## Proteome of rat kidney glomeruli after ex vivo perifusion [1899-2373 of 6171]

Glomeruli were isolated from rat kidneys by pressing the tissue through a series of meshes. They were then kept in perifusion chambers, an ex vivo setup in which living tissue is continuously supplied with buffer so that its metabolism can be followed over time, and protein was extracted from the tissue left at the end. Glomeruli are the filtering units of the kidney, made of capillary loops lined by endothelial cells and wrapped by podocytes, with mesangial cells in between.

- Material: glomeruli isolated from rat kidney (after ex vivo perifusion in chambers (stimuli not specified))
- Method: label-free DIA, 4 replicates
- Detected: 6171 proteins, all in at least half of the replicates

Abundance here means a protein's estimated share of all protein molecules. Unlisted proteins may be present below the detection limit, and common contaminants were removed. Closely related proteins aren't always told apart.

Gene,Description,Amount (ppm)
Oplah,5-oxoprolinase,28
Sigirr,Single Ig IL-1-related receptor,28
Ubtf,Nucleolar transcription factor 1,28
Phf5a,PHD finger-like domain-containing protein 5A,28
Arsb,Arylsulfatase B,28
Trir,Telomerase RNA component interacting RNase,28
Mgat5,"Alpha-1,6-mannosylglycoprotein 6-beta-N-acetylglucosaminyltransferase A",28
Myo1f,Myosin IF,28
Hyi,Putative hydroxypyruvate isomerase,28
Pml,PML nuclear body scaffold,28
Farsb,Phenylalanine--tRNA ligase beta subunit,28
Ptpa,Serine/threonine-protein phosphatase 2A activator,28
Blmh,Bleomycin hydrolase,28
Pmm2,Phosphomannomutase,28
Gnao1,Guanine nucleotide-binding protein G(o) subunit alpha,28
Tpd52,Tumor protein D52,27
Mrpl13,Mitochondrial ribosomal protein L13,27
Actr1a,Alpha-centractin,27
Mtpn,Myotrophin,27
Niban2,Protein Niban 2,27
Pdlim2,PDZ and LIM domain protein 2,27
Mmaa,Metabolism of cobalamin associated A,27
Ahdc1,"AT hook, DNA binding motif, containing 1",27
Acp5,Tartrate-resistant acid phosphatase type 5,27
Mars1,"Methionine--tRNA ligase, cytoplasmic",27
Arhgef6,Rho guanine nucleotide exchange factor 6,27
Fam20b,"FAM20B, glycosaminoglycan xylosylkinase",27
Qki,KH domain-containing RNA-binding protein QKI,27
Bles03,UPF0696 protein C11orf68 homolog,27
Tgfbr2,TGF-beta receptor type-2,27
Tpcn1,Two pore calcium channel protein 1,27
Mecr,"Enoyl-[acyl-carrier-protein] reductase, mitochondrial",27
Ddx6,RNA helicase,27
Rbp4,Retinol-binding protein 4,27
Srprb,Signal recognition particle receptor subunit beta,27
Cse1l,Exportin-2,27
Hsbp1,Heat shock factor-binding protein 1,27
Exoc2,Exocyst complex component 2,27
C2cd2l,C2CD2-like,27
Rela,"RELA proto-oncogene, NF-kB subunit",27
Prrc1,Protein PRRC1,27
Lgmn,Legumain,27
Pcna,Proliferating cell nuclear antigen,27
Pfdn2,Prefoldin subunit 2,27
Coq5,"2-methoxy-6-polyprenyl-1,4-benzoquinol methylase, mitochondrial",27
2510039O18Rikl,KIAA2013 homolog,27
Alg2,"Alpha-1,3/1,6-mannosyltransferase ALG2",27
Gmfg,Glia maturation factor gamma,27
Diaph1,Protein diaphanous homolog 1,26
Slc12a2,Solute carrier family 12 member 2,26
Echdc1,Ethylmalonyl-CoA decarboxylase,26
Acp2,Lysosomal acid phosphatase,26
Pcyt1a,Choline-phosphate cytidylyltransferase A,26
Pfkl,"ATP-dependent 6-phosphofructokinase, liver type",26
Hscb,HscB mitochondrial iron-sulfur cluster co-chaperone,26
Pitpna,Phosphatidylinositol transfer protein alpha isoform,26
Mrps5,Small ribosomal subunit protein uS5m,26
Efr3a,EFR3 homolog A,26
Armc10,Armadillo repeat-containing protein 10,26
Sf3a1,Splicing factor 3A subunit 1,26
Cops7a,COP9 signalosome subunit 7A,26
Ccdc51,Mitochondrial potassium channel,26
Sfr1,Swi5-dependent recombination DNA repair protein 1 homolog,26
Tbcb,Tubulin folding cofactor B,26
Rnpep,Aminopeptidase B,26
Vnn1,Pantetheinase,26
Acyp2,Acylphosphatase-2,26
Daam2,Dishevelled associated activator of morphogenesis 2,26
Hmgb3,High mobility group box 3,26
Cd1d,Antigen-presenting glycoprotein CD1d,26
Lclat1,Lysocardiolipin acyltransferase 1,26
Cd151,CD151 antigen,26
Slc25a51,Mitochondrial nicotinamide adenine dinucleotide transporter SLC25A51,26
Vps45,Vacuolar protein sorting-associated protein 45,26
Itpr1,"Inositol 1,4,5-trisphosphate-gated calcium channel ITPR1",26
Swap70,Switching B-cell complex subunit SWAP70,26
Slc22a5,Organic cation/carnitine transporter 2,26
Syngr1,Synaptogyrin-1,26
Lmf2,Lipase maturation factor 2,26
Smarce1,SWI/SNF-related matrix-associated actin-dependent regulator of chromatin subfamily E member 1,26
Cdh1,Cadherin-1,26
Sf1,Splicing factor 1,26
Flii,"FLII, actin remodeling protein",26
Ddx23,RNA helicase,26
Prodh,Proline dehydrogenase,26
Thnsl2,Threonine synthase-like 2,26
Prkra,Interferon-inducible double-stranded RNA-dependent protein kinase activator A,26
Nudt21,Cleavage and polyadenylation specificity factor subunit 5,26
Itpa,Inosine triphosphate pyrophosphatase,26
Sirpa,Tyrosine-protein phosphatase non-receptor type substrate 1,26
Copb1,Coatomer subunit beta,26
Derl1,Derlin,25
Adpgk,ADP-dependent glucokinase,25
Tomm22,Mitochondrial import receptor subunit TOM22 homolog,25
Wdr48,WD repeat-containing protein 48,25
Smpd2,Sphingomyelin phosphodiesterase 2,25
Ecsit,"Evolutionarily conserved signaling intermediate in Toll pathway, mitochondrial",25
Pard6b,Par-6 family cell polarity regulator beta,25
Prkca,Protein kinase C alpha type,25
Ppox,Amine oxidase,25
Myh11,Myosin-11,25
Letmd1,LETM1 domain containing 1,25
Mia3,MIA SH3 domain ER export factor 3,25
Mrpl14,Large ribosomal subunit protein uL14m,25
Acp6,acid phosphatase,25
Mrps18b,Small ribosomal subunit protein mS40,25
Mif,Macrophage migration inhibitory factor,25
Sptlc1,Serine palmitoyltransferase 1,25
Hint3,Adenosine 5'-monophosphoramidase HINT3,25
Endog,Endonuclease,25
Snrnp40,Small nuclear ribonucleoprotein U5 subunit 40,25
Tnks1bp1,Tankyrase 1 binding protein 1,25
Rab22a,"RAB22A, member RAS oncogene family",25
Elmo2,Engulfment and cell motility 2,25
Rprd1b,Regulation of nuclear pre-mRNA domain-containing protein,25
Trip10,Cdc42-interacting protein 4,25
Golga7,Golgin subfamily A member 7,25
Clic3,Chloride intracellular channel 3,25
Sdf4,45 kDa calcium-binding protein,25
Ptgr2,Prostaglandin reductase 2,25
Csnk1a1,Casein kinase I isoform alpha,25
Dnajc8,DnaJ homolog subfamily C member 8,25
Trim25,Tripartite motif-containing 25,25
Mrpl27,Mitochondrial ribosomal protein L27,25
Oxa1l,"OXA1L, mitochondrial inner membrane protein",25
Tmem70,Transmembrane protein 70,25
Ppp6c,Serine/threonine-protein phosphatase 6 catalytic subunit,25
Mgp,Matrix Gla protein,25
AABR07011698.1,phosphoserine transaminase,25
Amn,Protein amnionless,25
Retsat,"All-trans-retinol 13,14-reductase",25
Cpne1,Copine-1,25
Mrpl9,Large ribosomal subunit protein bL9m,25
Aars1,"Alanine--tRNA ligase, cytoplasmic",25
Xpo7,Exportin 7,24
Npepps,Aminopeptidase,24
Aspdh,Aspartate dehydrogenase domain-containing protein,24
Sugt1,Protein SGT1 homolog,24
Tiprl,TIP41-like protein,24
Marcksl1,MARCKS-related protein,24
Miox,Inositol oxygenase,24
Pigs,GPI-anchor transamidase component PIGS,24
Crk,Adapter molecule crk,24
Acly,ATP-citrate synthase,24
Mien1,Migration and invasion enhancer 1,24
Cops8,COP9 signalosome complex subunit 8,24
Sec23ip,SEC23 interacting protein,24
Ap1b1,AP-1 complex subunit beta-1,24
Hpx,Hemopexin,24
Efemp1,EGF-containing fibulin-like extracellular matrix protein 1,24
Bckdk,Branched-chain alpha-ketoacid dehydrogenase kinase,24
Arpin,Arpin,24
Ccbe1,Collagen and calcium binding EGF domains 1,24
Pros1,Vitamin K-dependent protein S,24
Sptlc2,Serine palmitoyltransferase 2,24
Gchfr,GTP cyclohydrolase 1 feedback regulatory protein,24
Znf22,Zinc finger protein 22,24
Mtres1,Mitochondrial transcription rescue factor 1,24
Mrpl20,Mitochondrial ribosomal protein L20,24
Ces1d,Carboxylesterase 1D,24
Ntn4,Netrin 4,24
Cast,Calpastatin,24
Wars2,tryptophan--tRNA ligase,24
Rheb,GTP-binding protein Rheb,24
Nlrx1,NLR family member X1,24
Slc26a1,Sulfate anion transporter 1,24
Strn3,Striatin-3,24
Slc7a8,Large neutral amino acids transporter small subunit 2,24
Limch1,LIM and calponin homology domains 1,24
Aldh16a1,Aldehyde dehydrogenase family 16 member A1,24
Tspo,Translocator protein,24
Eef1e1,Eukaryotic translation elongation factor 1 epsilon 1,24
Galk1,galactokinase,24
Ppp2ca,Serine/threonine-protein phosphatase 2A catalytic subunit alpha isoform,24
Gpd2,"Glycerol-3-phosphate dehydrogenase, mitochondrial",24
Mrps33,Small ribosomal subunit protein mS33,24
Usp7,Ubiquitin carboxyl-terminal hydrolase 7,24
Ak1,Adenylate kinase isoenzyme 1,24
Ttc7b,Tetratricopeptide repeat domain 7B,24
Gstm1,Glutathione S-transferase Mu 1,23
H6pd,Hexose-6-phosphate dehydrogenase (glucose 1-dehydrogenase),23
Hmox2,Heme oxygenase 2,23
Ppp1r7,Protein phosphatase 1 regulatory subunit 7,23
Rraga,Ras-related GTP-binding protein A,23
Ppid,Peptidyl-prolyl cis-trans isomerase D,23
Dnajc19,Mitochondrial import inner membrane translocase subunit TIM14,23
Hycc1,Hyccin PI4KA lipid kinase complex subunit 1,23
Ppp1r9b,Neurabin-2,23
Niban1,Protein Niban 1,23
Acp1,Low molecular weight phosphotyrosine protein phosphatase,23
Coq10b,"Coenzyme Q-binding protein COQ10 homolog B, mitochondrial",23
Eml2,Echinoderm microtubule-associated protein-like 2,23
Pnn,Pinin,23
Spag9,Sperm associated antigen 9,23
Ube2k,E2 ubiquitin-conjugating enzyme,23
Gsdmd,Gasdermin D,23
Agfg1,Arf-GAP domain and FG repeat-containing protein 1,23
Timm50,Mitochondrial import inner membrane translocase subunit TIM50,23
Ncbp2,Nuclear cap-binding protein subunit 2,23
Fbln1,Fibulin-1,23
Samhd1,Deoxynucleoside triphosphate triphosphohydrolase SAMHD1,23
Abcf2,ATP binding cassette subfamily F member 2,23
Vwa5a,von Willebrand factor A domain-containing protein 5A,23
Cpsf6,Cleavage and polyadenylation specificity factor subunit 6,23
Eif5b,Eukaryotic translation initiation factor 5B,23
Sec62,Translocation protein SEC62,23
Exoc4,Exocyst complex component 4,23
Rragc,Ras-related GTP-binding protein,23
Bcap29,B-cell receptor-associated protein,23
Ncstn,Nicastrin,23
Epb41l5,Band 4.1-like protein 5,23
Mrpl58,Large ribosomal subunit protein mL62,23
Rhot2,Mitochondrial Rho GTPase 2,23
Snrnp200,U5 small nuclear ribonucleoprotein 200 kDa helicase,23
Nfkb2,Nuclear factor kappa B subunit 2,23
Trmt10c,tRNA methyltransferase 10 homolog C,23
Coq3,"Ubiquinone biosynthesis O-methyltransferase, mitochondrial",23
Mbl1,Mannose-binding protein A,23
Csk,Tyrosine-protein kinase CSK,23
Nup155,Nuclear pore complex protein Nup155,23
G6pdx,Glucose-6-phosphate 1-dehydrogenase,23
Tmem106b,Transmembrane protein 106B,23
Upf1,"UPF1, RNA helicase and ATPase",23
Slc12a1,Solute carrier family 12 member 1,23
App,Amyloid-beta precursor protein,23
Mep1b,Meprin A subunit beta,23
Gucy1b1,Guanylate cyclase soluble subunit beta-1,23
Prpf6,Pre-mRNA-processing factor 6,23
Krt18,"Keratin, type I cytoskeletal 18",23
Mamdc2,MAM domain containing 2,23
Klc4,Kinesin light chain 4,23
Dock5,Dedicator of cytokinesis 5,23
Mta2,"Metastasis associated 1 family, member 2",23
Atp11a,Phospholipid-transporting ATPase,23
Snrpe,Small nuclear ribonucleoprotein E,23
Dock7,Dedicator of cytokinesis 7,23
Usp9x,ubiquitinyl hydrolase 1,22
Phldb1,Pleckstrin homology-like domain family B member 1,22
Fam241b,Family with sequence similarity 241 member B,22
Snx27,Sorting nexin-27,22
Arfgap2,ADP-ribosylation factor GTPase-activating protein 2,22
Mrps30,Mitochondrial ribosomal protein S30,22
Psip1,PC4 and SFRS1-interacting protein,22
Nmnat3,Nicotinamide-nucleotide adenylyltransferase,22
Ide,Insulin-degrading enzyme,22
Afmid,Kynurenine formamidase,22
Nomo1,Nodal modulator 1,22
Fmnl3,Formin-like 3,22
Cpne7,Copine-7,22
Cdh2,Cadherin-2,22
Mapk12,Mitogen-activated protein kinase 12,22
Prkag1,5'-AMP-activated protein kinase subunit gamma-1,22
Poglut1,Protein O-glucosyltransferase 1,22
Homer3,Homer protein homolog 3,22
Srp54,Signal recognition particle subunit SRP54,22
Ca4,Carbonic anhydrase 4,22
Cd55,CD55 molecule (Cromer blood group),22
Rcc2,Regulator of chromosome condensation 2,22
Akap12,A-kinase anchor protein 12,22
Lrrc47,Leucine rich repeat containing 47,22
Cpox,"Oxygen-dependent coproporphyrinogen-III oxidase, mitochondrial",22
Itgb2,Integrin beta,22
Uaca,Uveal autoantigen with coiled-coil domains and ankyrin repeats,22
Crb2,Crumbs cell polarity complex component 2,22
Ces2c,Acylcarnitine hydrolase,22
Glul,Glutamine synthetase,22
Rab12,Ras-related protein Rab-12,22
Ap1s1,AP complex subunit sigma,22
Ctsz,Cathepsin Z,22
Coq8a,"Atypical kinase COQ8A, mitochondrial",22
Pdpr,Pyruvate dehydrogenase phosphatase regulatory subunit,22
Cav2,Caveolin-2,22
Ahcyl2,Adenosylhomocysteinase-like 2,22
Coasy,Coenzyme A synthase,22
Snap29,Synaptosomal-associated protein 29,22
Lypla2,Acyl-protein thioesterase 2,22
Atp6v0a1,V-type proton ATPase 116 kDa subunit a 1,22
Pds5b,Sister chromatid cohesion protein PDS5 homolog B,22
Ugdh,UDP-glucose 6-dehydrogenase,22
Crkl,Crk-like protein,21
Pcyox1,Prenylcysteine oxidase 1,21
Nck2,Cytoplasmic protein,21
Mrps34,Mitochondrial ribosomal protein S34,21
Mrpl2,Large ribosomal subunit protein uL2m,21
Glrx3,Glutaredoxin-3,21
Stx8,Syntaxin-8,21
Isca2,"Iron-sulfur cluster assembly 2, pseudogene 1",21
Exoc3,Exocyst complex component 3,21
Cyp2e1,Cytochrome P450 2E1,21
Pnpla8,Calcium-independent phospholipase A2-gamma,21
Gsk3b,Glycogen synthase kinase-3 beta,21
Mcur1,Mitochondrial calcium uniporter regulator 1,21
Sec23a,Protein transport protein SEC23,21
Nxf1,Nuclear RNA export factor 1,21
Cdhr5,Cadherin-related family member 5,21
Supv3l1,"ATP-dependent RNA helicase SUPV3L1, mitochondrial",21
Hnrnpll,Heterogeneous nuclear ribonucleoprotein L-like,21
Adk,Adenosine kinase,21
Plg,Plasminogen,21
Tomm34,Mitochondrial import receptor subunit TOM34,21
Glyr1,Cytokine-like nuclear factor N-PAC,21
Rp2,Protein XRP2,21
Eif3g,Eukaryotic translation initiation factor 3 subunit G,21
Lrrfip2,Leucine-rich repeat flightless-interacting protein 2,21
Ptp4a1,Protein tyrosine phosphatase type IVA 1,21
Tial1,Tia1 cytotoxic granule-associated RNA binding protein-like 1,21
Eif3j,Eukaryotic translation initiation factor 3 subunit J,21
Eif5,Eukaryotic translation initiation factor 5,21
Tusc3,Tumor suppressor candidate 3,21
Calml4,Calmodulin-like 4,21
Papln,"Papilin, proteoglycan-like sulfated glycoprotein",21
Eif4h,Eukaryotic translation initiation factor 4H,21
Triap1,TP53 regulated inhibitor of apoptosis 1,21
Rock2,Rho-associated protein kinase 2,21
Armc1,Armadillo repeat-containing protein 1,21
Hip1r,Huntingtin interacting protein 1 related,21
Eefsec,Eefsec protein,21
Luzp1,Leucine zipper protein 1,21
Zfp185,Zinc finger protein 185,21
Prg2,Bone marrow proteoglycan,21
Vars1,Valine--tRNA ligase,21
Rell1,RELT-like 1,21
Rexo2,"Oligoribonuclease, mitochondrial",21
Pygb,"Glycogen phosphorylase, brain form",21
Chmp2b,Charged multivesicular body protein 2B,21
Sts,Steryl-sulfatase,21
Cyp2d26,Cytochrome P450 2D26,21
Psen1,Presenilin-1,21
Strn,Striatin,21
Psmb8,Proteasome subunit beta type-8,21
Fdx2,"Ferredoxin-2, mitochondrial",21
Tars2,"Threonine--tRNA ligase, mitochondrial",21
Fn3k,protein-ribulosamine 3-kinase,21
Inhbe,Inhibin beta E chain,21
Igfbp4,Insulin-like growth factor-binding protein 4,21
Derl2,Derlin,21
Lyrm2,LYR motif-containing protein 2,21
Fech,Ferrochelatase,20
Eif4a2,Eukaryotic initiation factor 4A-II,20
Arl1,ADP-ribosylation factor-like protein 1,20
Ap3b1,AP-3 complex subunit beta,20
Myo7b,Myosin VIIb,20
Prpf38b,Pre-mRNA-splicing factor 38B,20
Isca1,"Iron-sulfur cluster assembly 1 homolog, mitochondrial",20
Pycr3,Pyrroline-5-carboxylate reductase 3,20
Slc35b2,Adenosine 3'-phospho 5'-phosphosulfate transporter 1,20
Chchd4,Mitochondrial intermembrane space import and assembly protein 40,20
Cdh5,Cadherin-5,20
Cyp2d1,Cytochrome P450 2D1,20
Acot8,Acyl-coenzyme A thioesterase 8,20
Twf2,Twinfilin actin-binding protein 2,20
Selenom,Selenoprotein M,20
Man2b1,Alpha-mannosidase,20
Ddt,D-dopachrome decarboxylase,20
Ttc36,Tetratricopeptide repeat protein 36,20
Chmp1a,Charged multivesicular body protein 1a,20
Snx4,Sorting nexin 4,20
Akr1c13,"Aldo-keto reductase family 1, member C13",20
Slc16a4,"Solute carrier family 16, member 4",20
Mapre2,Microtubule-associated protein RP/EB family member 2,20
Pnkd,PNKD metallo-beta-lactamase domain containing,20
Abcg3l3,"ATP-binding cassette, subfamily G (WHITE), member 3-like 3",20
Lsr,Lipolysis-stimulated lipoprotein receptor,20
Mrpl30,Large ribosomal subunit protein uL30m,20
Fubp3,Far upstream element binding protein 3,20
Ptpn11,Tyrosine-protein phosphatase non-receptor type 11,20
Arfip1,Arfaptin-1,20
Cacybp,Calcyclin-binding protein,20
Srp9,Signal recognition particle 9 kDa protein,20
Rmnd1,Required for meiotic nuclear division 1 homolog,20
Git1,ARF GTPase-activating protein GIT1,20
Zbtb8os,Protein archease,20
Eif1,Eukaryotic translation initiation factor 1,20
Ncald,Neurocalcin-delta,20
Dctn4,Dynactin subunit 4,20
Mrpl47,Large ribosomal subunit protein uL29m,20
Micos10,MICOS complex subunit Mic10,20
Ltbp1,Latent-transforming growth factor beta-binding protein 1,20
Ces1e,Carboxylesterase 1E,20
Sdf2,Stromal cell derived factor 2,20
Slc43a2,Large neutral amino acids transporter small subunit 4,20
Chid1,Chitinase domain-containing protein 1,20
Ensa,Alpha-endosulfine,20
Rdh14,Retinol dehydrogenase 14,20
Gk,Glycerol kinase,20
Psat1,Phosphoserine aminotransferase,20
Kank2,KN motif and ankyrin repeat domain-containing protein 2,20
Acbd5,Acyl-CoA-binding domain-containing protein 5,19
Nadk2,"NAD kinase 2, mitochondrial",19
Smarcc2,"SWI/SNF related, matrix associated, actin dependent regulator of chromatin, subfamily c, member 2",19
Rtraf,"RNA transcription, translation and transport factor protein",19
Tpr,Nucleoprotein TPR,19
Tgfb1i1,Transforming growth factor beta-1-induced transcript 1 protein,19
Emc3,ER membrane protein complex subunit 3,19
Nup54,Nuclear pore complex protein Nup54,19
Fkbp8,Peptidyl-prolyl cis-trans isomerase FKBP8,19
Aimp2,Aminoacyl tRNA synthase complex-interacting multifunctional protein 2,19
Slc25a36,Solute carrier family 25 member 36,19
Ptdss2,Phosphatidylserine synthase 2,19
Sgpp1,Sphingosine-1-phosphate phosphatase 1,19
Pafah1b2,Platelet-activating factor acetylhydrolase IB subunit alpha2,19
Gprc5c,G-protein coupled receptor family C group 5 member C,19
Snx8,Sorting nexin 8,19
Trmt11,tRNA (guanine(10)-N(2))-methyltransferase TRMT11,19
Mrpl22,Large ribosomal subunit protein uL22m,19
Tamm41,"Phosphatidate cytidylyltransferase, mitochondrial",19
Npepl1,Aminopeptidase-like 1,19
Plxdc2,Plexin domain containing 2,19
Psmd8,26S proteasome non-ATPase regulatory subunit 8,19
Exoc1,Exocyst complex component 1,19
Fut8,"Alpha-(1,6)-fucosyltransferase",19
Tmed1,Transmembrane emp24 domain-containing protein 1,19
Hdgfl3,Hepatoma-derived growth factor-related protein 3,19
Nrp1,Neuropilin-1,19
Trappc2l,Trafficking protein particle complex subunit 2-like protein,19
Vcam1,Vascular cell adhesion protein 1,19
Vamp7,Vesicle-associated membrane protein 7,19
Snta1,"Syntrophin, alpha 1",19
Gipc2,PDZ domain-containing protein GIPC2,19
Mxra8,Matrix remodeling-associated protein 8,19
Aspscr1,"ASPSCR1 tether for SLC2A4, UBX domain containing",19
Tars1,"Threonine--tRNA ligase 1, cytoplasmic",19
Rbm3,RNA-binding protein 3,19
Dkc1,H/ACA ribonucleoprotein complex subunit DKC1,19
Cltrn,Collectrin,19
Rad21,RAD21 cohesin complex component,19
Zfp512,Zinc finger protein 512,19
Mmrn2,Multimerin 2,19
Mrps6,Small ribosomal subunit protein bS6m,19
Nostrin,Nostrin,19
Abcf1,ATP-binding cassette sub-family F member 1,19
Adss2,Adenylosuccinate synthetase isozyme 2,19
Ptrhd1,peptidyl-tRNA hydrolase,19
Msi2,Musashi RNA-binding protein 2,19
Hdgfl2,Hepatoma-derived growth factor-related protein 2,19
Vps25,Vacuolar protein-sorting-associated protein 25,19
Yif1b,Protein YIF1B,19
Ddah2,Putative hydrolase DDAH2,19
Isyna1,Inositol-3-phosphate synthase 1,19
Agps,"Alkyldihydroxyacetonephosphate synthase, peroxisomal",19
Mcts1,Malignant T-cell-amplified sequence 1,19
Rab23,"RAB23, member RAS oncogene family",19
Prmt1,Protein arginine N-methyltransferase 1,19
Nop58,Nucleolar protein 58,19
Vamp3,Vesicle-associated membrane protein 3,19
Xpo1,Exportin-1,19
Eps8l2,EPS8-like 2,19
Tmem201,Transmembrane protein 201,18
Ptpn9,Tyrosine-protein phosphatase non-receptor type 9,18
C10h5orf15,Similar to human chromosome 5 open reading frame 15,18
Nceh1,Neutral cholesterol ester hydrolase 1,18
Rad23a,UV excision repair protein RAD23,18
Camk2g,Calcium/calmodulin-dependent protein kinase type II subunit gamma,18
Dpt,Dermatopontin,18
Jchain,Joining chain of multimeric IgA and IgM,18
Cggbp1,CGG triplet repeat binding protein 1,18
Eif2s3,"Eukaryotic translation initiation factor 2 subunit 3, X-linked",18
Hs1bp3,HCLS1 binding protein 3,18
Slc25a29,Mitochondrial basic amino acids transporter,18
A1i3,Alpha-1-inhibitor 3,18
Hook3,Hook microtubule-tethering protein 3,18
Cdkn1b,Cyclin-dependent kinase inhibitor 1B,18
Sf3b4,Splicing factor 3B subunit 4,18
Dnajc10,DnaJ homolog subfamily C member 10,18
Aip,AH receptor-interacting protein,18
Itga7,Integrin alpha-7,18
Aph1a,Gamma-secretase subunit APH-1,18
Vti1b,Vesicle transport through interaction with t-SNAREs homolog 1B,18
Pals2,"Protein associated with LIN7 2, MAGUK p55 family member",18
Rdh16,Retinol dehydrogenase 16,18
Frrs1,Ferric-chelate reductase 1,18
Yap1,Transcriptional coactivator YAP1,18
Gcn1,GCN1 activator of EIF2AK4,18
Metap2,Methionine aminopeptidase 2,18
Timm17b,Translocase of inner mitochondrial membrane 17b,18